Title: MYB chromatin immunoprecipitation from human Jurkat T-cell leukaemia cells after dTAG-induced MYB degradation versus vehicle

Jurkat cells, a human T-cell acute lymphoblastic leukaemia line, were engineered for the dTAG system: the target protein carries a mutant FKBP12 tag, and a bifunctional dTAG compound recruits an E3 ubiquitin ligase to it, so it is rapidly degraded. Cells treated with the dTAG compound or with DMSO vehicle were crosslinked with formaldehyde and DSP. Their chromatin was sonicated and immunoprecipitated with an anti-MYB antibody, and the co-purifying proteins were identified by label-free mass spectrometry. MYB is a transcription factor that drives oncogenic gene programmes in T-ALL, so proteins that drop after its degradation are candidates for MYB-dependent chromatin partners.

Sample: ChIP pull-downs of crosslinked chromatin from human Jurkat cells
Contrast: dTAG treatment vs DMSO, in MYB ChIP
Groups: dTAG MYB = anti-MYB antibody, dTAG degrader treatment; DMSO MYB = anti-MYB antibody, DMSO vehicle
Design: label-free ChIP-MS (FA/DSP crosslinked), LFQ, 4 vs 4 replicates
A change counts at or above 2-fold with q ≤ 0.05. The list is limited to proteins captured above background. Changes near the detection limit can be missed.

Of 1359 proteins compared, none was higher and 15 lower in “dTAG MYB” than in “DMSO MYB”.

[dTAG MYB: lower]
Transcriptional activator Myb (MYB): 120×, 4/4 agree; Zinc finger MYM-type protein 4 (ZMYM4): 7.2×, 4/4 agree; Retinoic acid receptor RXR-beta (RXRB): 3.3×, 4/4 agree; Heterogeneous nuclear ribonucleoprotein L-like (HNRNPLL): 2.7×, 4/4 agree; Chromodomain-helicase-DNA-binding protein 8 (CHD8): 2.6×, 4/4 agree; Telomere-associated protein RIF1 (RIF1): 2.6×, 4/4 agree; DnaJ homolog subfamily C member 8 (DNAJC8): 2.6×, 3/3 agree; Chromosome transmission fidelity protein 18 homolog (CHTF18): 2.4×, 4/4 agree; Guanine nucleotide-binding protein-like 3 (GNL3): 2.4×, 4/4 agree; Pogo transposable element with ZNF domain (POGZ): 2.4×, 4/4 agree.
Zinc finger RNA-binding protein (ZFR): 2.3×, 4/4 agree; Glia maturation factor gamma (GMFG): 2.2×, 3/3 agree; Nucleolar protein 14 (NOP14): 2.2×, 4/4 agree; DNA topoisomerase 3-alpha (TOP3A): 2.2×, 4/4 agree; tRNA (guanine(26)-N(2))-dimethyltransferase (TRMT1): 2×, 4/4 agree.

MYB falls sharply, confirming degradation. The proteins lost alongside it include chromatin regulators such as CHD8, POGZ, ZMYM4 and RXRB, and the DNA-maintenance factors RIF1 and TOP3A. A loss may mean that a protein depends on MYB to reach chromatin, or simply that less MYB-bound chromatin was captured, so it does not prove a direct interaction.